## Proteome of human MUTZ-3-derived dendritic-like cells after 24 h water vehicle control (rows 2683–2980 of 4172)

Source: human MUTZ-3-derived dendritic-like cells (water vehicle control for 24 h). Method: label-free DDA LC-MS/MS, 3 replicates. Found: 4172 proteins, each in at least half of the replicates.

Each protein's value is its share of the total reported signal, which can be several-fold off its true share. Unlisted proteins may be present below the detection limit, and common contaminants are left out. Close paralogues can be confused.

2683. CHLSN — 29 ppm
2684. SENP3 — 29 ppm
2685. OSBPL8 — 29 ppm
2686. CST3 — 29 ppm
2687. STAM — 29 ppm
2688. PPP2CB/PPP2CA — 29 ppm
2689. PDK1 — 29 ppm
2690. RASAL3 — 29 ppm
2691. SMC6 — 29 ppm
2692. WASHC2C/WASHC2A — 29 ppm
2693. ATP6V1G1 — 29 ppm
2694. TRAPPC5 — 29 ppm
2695. SAP18 — 29 ppm
2696. MAK16 — 29 ppm
2697. DIAPH2 — 29 ppm
2698. LPCAT3 — 29 ppm
2699. UBR4 — 29 ppm
2700. HK1 — 29 ppm
2701. RNASEH2B — 29 ppm
2702. PPP4R2 — 28 ppm
2703. PM20D2 — 28 ppm
2704. CRK — 28 ppm
2705. TNPO2 — 28 ppm
2706. EXOC7 — 28 ppm
2707. PDLIM5 — 28 ppm
2708. PCYOX1 — 28 ppm
2709. EML4 — 28 ppm
2710. GLYR1 — 28 ppm
2711. UFL1 — 28 ppm
2712. GEMIN4 — 28 ppm
2713. PLRG1 — 28 ppm
2714. EVI2B — 28 ppm
2715. CYTH4 — 28 ppm
2716. GAA — 28 ppm
2717. MAGT1 — 28 ppm
2718. DCTD — 28 ppm
2719. CLN6 — 28 ppm
2720. SPCS1 — 28 ppm
2721. AZU1 — 28 ppm
2722. COQ5 — 28 ppm
2723. CLEC2B — 28 ppm
2724. VPS16 — 28 ppm
2725. CMBL — 28 ppm
2726. BABAM1 — 28 ppm
2727. SLC2A1 — 28 ppm
2728. CYFIP2 — 28 ppm
2729. AAR2 — 28 ppm
2730. ATP6V1G2/ATP6V1G1 — 28 ppm
2731. NPTN — 28 ppm
2732. CAMK2A/CAMK2G/CAMK2D/… — 28 ppm
2733. RPUSD2 — 28 ppm
2734. TKFC — 27 ppm
2735. ERCC3 — 27 ppm
2736. NUP188 — 27 ppm
2737. CDK9 — 27 ppm
2738. PAPSS1 — 27 ppm
2739. BCAT1 — 27 ppm
2740. LRRC8C — 27 ppm
2741. TELO2 — 27 ppm
2742. RANBP9 — 27 ppm
2743. TLE3 — 27 ppm
2744. ZCCHC3 — 27 ppm
2745. CDV3 — 27 ppm
2746. TAB1 — 27 ppm
2747. CMPK2 — 27 ppm
2748. PRKCA/PRKCB — 27 ppm
2749. TMEM14C — 27 ppm
2750. RBM15 — 27 ppm
2751. ARAP3 — 27 ppm
2752. CRLF3 — 27 ppm
2753. TNPO3 — 27 ppm
2754. VAV3/VAV1 — 27 ppm
2755. L2HGDH — 27 ppm
2756. CCZ1/CCZ1B — 27 ppm
2757. ASCC2 — 27 ppm
2758. ANKRD17/ANKHD1 — 27 ppm
2759. ZW10 — 27 ppm
2760. ERGIC3 — 27 ppm
2761. ITGAX — 27 ppm
2762. THOC2 — 27 ppm
2763. PMVK — 27 ppm
2764. CHURC1 — 27 ppm
2765. EHD2 — 27 ppm
2766. MRPL53 — 27 ppm
2767. PPIG — 27 ppm
2768. EXOC3 — 27 ppm
2769. ACTR10 — 27 ppm
2770. NUP54 — 27 ppm
2771. MRPL23 — 27 ppm
2772. BABAM2 — 26 ppm
2773. WDR82 — 26 ppm
2774. PFDN4 — 26 ppm
2775. TIMP1 — 26 ppm
2776. BCL2L13 — 26 ppm
2777. NDUFAF1 — 26 ppm
2778. RBBP5 — 26 ppm
2779. PTPRCAP — 26 ppm
2780. PARP14 — 26 ppm
2781. TTC38 — 26 ppm
2782. SLC4A1AP — 26 ppm
2783. NEMF — 26 ppm
2784. PSD4 — 26 ppm
2785. SMAP1 — 26 ppm
2786. AP3B2/AP3B1 — 26 ppm
2787. MED20 — 26 ppm, found in 2 of 3
2788. PAIP1 — 26 ppm
2789. MT-ATP8 — 26 ppm
2790. HK3 — 26 ppm
2791. TRMT1L — 26 ppm
2792. TMEM30A — 26 ppm
2793. PDK3 — 26 ppm
2794. TRIM24 — 26 ppm
2795. RETREG3 — 26 ppm
2796. STRN — 26 ppm
2797. GTF2E1 — 26 ppm
2798. ZPR1 — 26 ppm
2799. OVCA2 — 26 ppm
2800. SMARCD2 — 26 ppm
2801. LXN — 26 ppm
2802. GSPT2 — 26 ppm
2803. NME4 — 26 ppm
2804. VPS26B — 26 ppm
2805. PPP2R5D — 26 ppm
2806. TXNDC9 — 26 ppm
2807. NAGK — 26 ppm
2808. SHMT1 — 25 ppm
2809. COG4 — 25 ppm
2810. FAM91A1 — 25 ppm
2811. MIER1 — 25 ppm
2812. TES — 25 ppm
2813. APAF1 — 25 ppm
2814. PCM1 — 25 ppm
2815. POGLUT3 — 25 ppm
2816. ATP2B4 — 25 ppm
2817. TFCP2 — 25 ppm
2818. FLAD1 — 25 ppm
2819. QTRT2 — 25 ppm
2820. CASP1 — 25 ppm
2821. PRKAG2/PRKAG1 — 25 ppm
2822. UBE2Z — 25 ppm
2823. IMP3 — 25 ppm
2824. NIBAN1 — 25 ppm
2825. RHOT1 — 25 ppm
2826. CYP51A1 — 25 ppm
2827. GTF3C3 — 25 ppm
2828. QPRT — 25 ppm
2829. NDUFS6 — 25 ppm
2830. EIPR1 — 25 ppm
2831. SIRPA/SIRPB1 — 25 ppm
2832. RTCA — 25 ppm
2833. WDR89 — 25 ppm
2834. TMBIM6 — 24 ppm
2835. INTS3 — 24 ppm
2836. EPS15L1 — 24 ppm
2837. TACC3 — 24 ppm
2838. RAB6B/RAB6A — 24 ppm
2839. CLNS1A — 24 ppm
2840. RSF1 — 24 ppm
2841. MAPRE2 — 24 ppm
2842. NIT1 — 24 ppm
2843. GFPT1 — 24 ppm
2844. ADPRS — 24 ppm
2845. SMAD3/SMAD2 — 24 ppm
2846. LYPLAL1 — 24 ppm
2847. FDFT1 — 24 ppm
2848. SREK1 — 24 ppm
2849. MRPL3 — 24 ppm
2850. MRPL14 — 24 ppm
2851. PPP2R5E — 24 ppm
2852. STRN4 — 24 ppm
2853. ZCCHC8 — 24 ppm
2854. STAT6 — 24 ppm
2855. MARCHF5 — 24 ppm
2856. MESD — 24 ppm
2857. DOK3 — 24 ppm
2858. EXOC8 — 24 ppm
2859. ZC3H4 — 24 ppm
2860. CD93 — 24 ppm
2861. NELFA — 24 ppm
2862. TBCD — 24 ppm
2863. CDK2 — 24 ppm
2864. ATPAF2 — 24 ppm
2865. GABARAPL2 — 23 ppm
2866. PTP4A2/PTP4A1 — 23 ppm
2867. MPC2 — 23 ppm
2868. ORC3 — 23 ppm
2869. GNL2 — 23 ppm
2870. CBL — 23 ppm
2871. RNGTT — 23 ppm
2872. UBFD1 — 23 ppm
2873. SF3B4 — 23 ppm
2874. PPIE — 23 ppm
2875. H2BC19P/H2BC20P — 23 ppm
2876. METTL9 — 23 ppm
2877. UBQLN2 — 23 ppm
2878. UTP15 — 23 ppm
2879. C16orf96 — 23 ppm
2880. TRAFD1 — 23 ppm
2881. GABPA — 23 ppm
2882. ASCC1 — 23 ppm
2883. ACOT9 — 23 ppm
2884. HACD2 — 23 ppm
2885. PDLIM7 — 23 ppm
2886. EGFL7 — 23 ppm
2887. SHOC2 — 23 ppm
2888. TRIM33 — 23 ppm
2889. KRI1 — 23 ppm
2890. GOSR2 — 23 ppm, found in 2 of 3
2891. CES1 — 23 ppm
2892. GSK3A — 23 ppm
2893. MRPS11 — 23 ppm
2894. ZNF385A — 23 ppm
2895. UGDH — 23 ppm
2896. EXOSC10 — 23 ppm
2897. ELMO2 — 23 ppm
2898. THYN1 — 23 ppm
2899. TYROBP — 23 ppm
2900. UTP18 — 23 ppm
2901. DECR2 — 23 ppm
2902. VAPB — 23 ppm
2903. COQ8A — 23 ppm
2904. JAGN1 — 23 ppm
2905. POP1 — 23 ppm
2906. EHD4 — 23 ppm
2907. NKRF — 23 ppm
2908. GNA13 — 23 ppm
2909. PLOD1 — 23 ppm
2910. UTP4 — 23 ppm
2911. NARS2 — 23 ppm
2912. GNL1 — 23 ppm
2913. CDC23 — 22 ppm
2914. MAP2K4 — 22 ppm
2915. TRAF6 — 22 ppm
2916. RMND1 — 22 ppm
2917. MVP — 22 ppm
2918. CCDC134 — 22 ppm
2919. PBXIP1 — 22 ppm
2920. SLC5A6 — 22 ppm
2921. ZDHHC3 — 22 ppm
2922. NDUFB8 — 22 ppm
2923. SAMD9 — 22 ppm
2924. UBE2S — 22 ppm
2925. ARGLU1 — 22 ppm, found in 2 of 3
2926. USP3 — 22 ppm
2927. NRBP1 — 22 ppm
2928. MRRF — 22 ppm
2929. DCAKD — 22 ppm
2930. EPS15 — 22 ppm
2931. CDC40 — 22 ppm
2932. FYB1 — 22 ppm
2933. CD55 — 22 ppm
2934. IFT25 — 22 ppm
2935. DNAJC10 — 22 ppm
2936. DHODH — 22 ppm
2937. CLIP1 — 22 ppm
2938. NAA25 — 22 ppm
2939. DNAAF5 — 22 ppm
2940. PDHX — 22 ppm
2941. STIM1 — 22 ppm
2942. SUPV3L1 — 22 ppm
2943. PDXP — 22 ppm
2944. FAHD1 — 22 ppm
2945. BCL2L1 — 22 ppm
2946. ACO1 — 22 ppm
2947. STK25/STK24/STK26 — 22 ppm
2948. MRPL39 — 22 ppm
2949. CDKN2AIP — 22 ppm
2950. STXBP5 — 22 ppm
2951. ATP13A1 — 22 ppm
2952. GPAT3 — 22 ppm
2953. SH3BP1 — 22 ppm
2954. PLEKHF2 — 22 ppm
2955. LNPK — 22 ppm
2956. WBP2 — 22 ppm
2957. DDX54 — 22 ppm
2958. TBC1D13 — 22 ppm
2959. MPHOSPH8 — 22 ppm
2960. SLC7A1 — 21 ppm
2961. GOLPH3 — 21 ppm
2962. SNX32/SNX6 — 21 ppm
2963. RPS29 — 21 ppm
2964. EMC3 — 21 ppm
2965. TCIRG1 — 21 ppm
2966. MIA3 — 21 ppm
2967. HINT2 — 21 ppm
2968. PSTPIP1 — 21 ppm
2969. CPNE2 — 21 ppm
2970. TRMT2A — 21 ppm
2971. SIL1 — 21 ppm
2972. POP5 — 21 ppm
2973. NDUFS5 — 21 ppm
2974. SDF2 — 21 ppm
2975. HSPBP1 — 21 ppm
2976. VPS33A — 21 ppm
2977. PRPSAP2 — 21 ppm
2978. SMARCA2 — 21 ppm
2979. TBC1D5 — 21 ppm
2980. PRIM1 — 21 ppm